## NCU06743 (Plectin/eS10 N-terminal domain-containing protein), Neurospora crassa

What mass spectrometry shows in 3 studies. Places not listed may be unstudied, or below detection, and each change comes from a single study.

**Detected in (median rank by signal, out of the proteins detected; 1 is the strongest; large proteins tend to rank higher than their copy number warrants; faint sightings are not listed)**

- cultured cells: no. 310 of 3200 (2 studies, 170 to 460)
- mycelium: no. 380 of 3600 (1 study)
- conidia: no. 520 of 3600 (1 study)